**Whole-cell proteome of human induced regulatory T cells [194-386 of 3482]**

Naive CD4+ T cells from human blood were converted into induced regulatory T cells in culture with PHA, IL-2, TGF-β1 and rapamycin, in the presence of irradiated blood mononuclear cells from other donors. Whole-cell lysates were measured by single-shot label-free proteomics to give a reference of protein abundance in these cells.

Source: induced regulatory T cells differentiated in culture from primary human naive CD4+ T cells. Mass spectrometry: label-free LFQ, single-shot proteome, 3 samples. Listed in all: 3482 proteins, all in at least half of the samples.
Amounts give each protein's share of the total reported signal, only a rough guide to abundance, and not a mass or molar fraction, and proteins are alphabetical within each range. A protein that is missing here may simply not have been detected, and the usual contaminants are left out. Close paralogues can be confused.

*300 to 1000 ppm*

| Gene | Accession |
| --- | --- |
| AARS1 | P49588 |
| ACAA2 | P42765 |
| ACADVL | P49748 |
| ACO2 | Q99798 |
| ACTN1 | P12814 |
| AHCY | P23526 |
| ALDOC | P09972 |
| ANP32A | P39687 |
| ANXA11 | P50995 |
| ANXA7 | P20073 |
| APEX1 | P27695 |
| APRT | P07741 |
| ARF1/ARF3 | P84077 |
| ARHGEF1 | Q92888 |
| ARPC3 | O15145 |
| ARPC4 | P59998 |
| ATIC | P31939 |
| ATP1A1 | P05023 |
| ATP5PO | P48047 |
| C3 | P01024 |
| CACYBP | Q9HB71 |
| CAND1 | Q86VP6 |
| CANX | P27824 |
| CAPG | P40121 |
| CAPNS1 | P04632 |
| CBR1 | P16152 |
| CBX3 | Q13185 |
| CCT4 | P50991 |
| CCT6A | P40227 |
| CCT7 | Q99832 |
| CD44 | P16070 |
| CDC42 | P60953 |
| CDV3 | Q9UKY7 |
| CNDP2 | Q96KP4 |
| COPA | P53621 |
| CRIP1 | P50238 |
| CS | O75390 |
| DARS1 | P14868 |
| DDX1 | Q92499 |
| DDX17 | Q92841 |
| DDX3X | O00571 |
| DEK | P35659 |
| DGKA | P23743 |
| DOCK2 | Q92608 |
| EEF1D | P29692 |
| EEF1G | P26641 |
| EIF3A | Q14152 |
| EIF3C/EIF3CL | Q99613 |
| EIF5A/EIF5AL1/EIF5A2 | P63241 |
| EPRS1 | P07814 |
| ESYT1 | Q9BSJ8 |
| ETFA | P13804 |
| EVL | Q9UI08 |
| FMNL1 | O95466 |
| FUBP1 | Q96AE4 |
| GANAB | Q14697 |
| GBP1 | P32455 |
| GIMAP4 | Q9NUV9 |
| GLUD1/GLUD2 | P00367 |
| GMFG | O60234 |
| GNB1 | P62873 |
| GOT2 | P00505 |
| GRAP2 | O75791 |
| GSTO1 | P78417 |
| GSTP1 | P09211 |
| H1-4 | P10412 |
| HADHA | P40939 |
| HARS1 | P12081 |
| HINT1 | P49773 |
| HLA-C | P10321 |
| HNRNPR | O43390 |
| HNRNPUL2 | Q1KMD3 |
| HSD17B10 | Q99714 |
| HSPH1 | Q92598 |
| HUWE1 | Q7Z6Z7 |
| IFI16 | Q16666 |
| IL16 | Q14005 |
| ILF2 | Q12905 |
| IMMT | Q16891 |
| IMPDH2 | P12268 |
| KARS1 | Q15046 |
| KHSRP | Q92945 |
| LCP2 | Q13094 |
| LGALS3 | P17931 |
| LRPPRC | P42704 |
| LTA4H | P09960 |
| MAPRE1 | Q15691 |
| MCM3 | P25205 |
| MCM4 | P33991 |
| MCM6 | Q14566 |
| MCM7 | P33993 |
| MECP2 | P51608 |
| MTHFD1 | P11586 |
| NAP1L4 | Q99733 |
| NASP | P49321 |
| NOP56 | O00567 |
| NOP58 | Q9Y2X3 |
| P4HB | P07237 |
| PA2G4 | Q9UQ80 |
| PABPC1 | P11940 |
| PCBP2 | Q15366 |
| PCNA | P12004 |
| PDCD4 | Q53EL6 |
| PDCD6IP | Q8WUM4 |
| PF4 | P02776 |
| PHB2 | Q99623 |
| PNP | P00491 |
| PPIB | P23284 |
| PPP2R1A | P30153 |
| PRPF8 | Q6P2Q9 |
| PSMA1 | P25786 |
| PSMA5 | P28066 |
| PSMA6 | P60900 |
| PSMB1 | P20618 |
| PSMD2 | Q13200 |
| PTPN6 | P29350 |
| RAB11B/RAB11A | Q15907 |
| RASAL3 | Q86YV0 |
| RBBP4 | Q09028 |
| RHOA/RHOC | P61586 |
| RHOG | P84095 |
| RNH1 | P13489 |
| RPL10 | P27635 |
| RPL10A | P62906 |
| RPL12 | P30050 |
| RPL14 | P50914 |
| RPL15 | P61313 |
| RPL17 | P18621 |
| RPL21 | P46778 |
| RPL22 | P35268 |
| RPL24 | P83731 |
| RPL27 | P61353 |
| RPL27A | P46776 |
| RPL32 | P62910 |
| RPL35 | P42766 |
| RPL36 | Q9Y3U8 |
| RPL5 | P46777 |
| RPL8 | P62917 |
| RPL9 | P32969 |
| RPLP0/RPLP0P6 | P05388 |
| RPLP1 | P05386 |
| RPN1 | P04843 |
| RPS13 | P62277 |
| RPS14 | P62263 |
| RPS16 | P62249 |
| RPS19 | P39019 |
| RPS2 | P15880 |
| RPS20 | P60866 |
| RPS25 | P62851 |
| RPS3 | P23396 |
| RPS5 | P46782 |
| RPS6 | P62753 |
| S100A6 | P06703 |
| SDHA | P31040 |
| SEPTIN1 | Q8WYJ6 |
| SEPTIN6 | Q14141 |
| SEPTIN7 | Q16181 |
| SERBP1 | Q8NC51 |
| SERPINB9 | P50453 |
| SET/SETSIP | Q01105 |
| SF3A1 | Q15459 |
| SF3B1 | O75533 |
| SFXN1 | Q9H9B4 |
| SH3BGRL3 | Q9H299 |
| SH3KBP1 | Q96B97 |
| SHMT2 | P34897 |
| SMC1A | Q14683 |
| SND1 | Q7KZF4 |
| SNRNP200 | O75643 |
| SNRPD2 | P62316 |
| SNU13 | P55769 |
| SQOR | Q9Y6N5 |
| SRSF1 | Q07955 |
| SRSF3 | P84103 |
| SRSF6 | Q13247 |
| STMN1 | P16949 |
| SUB1 | P53999 |
| SYNCRIP | O60506 |
| TAPBP | O15533 |
| TMPO | P42166 |
| TMSB10 | P63313 |
| TPM4 | P67936 |
| TPR | P12270 |
| TPT1 | P13693 |
| TRIM28 | Q13263 |
| TXN | P10599 |
| TYMP | P19971 |
| UBE2N/UBE2NL | P61088 |
| VDAC1 | P21796 |
| VDAC2 | P45880 |
| YBX1 | P67809 |
| YWHAG | P61981 |
| YWHAH | Q04917 |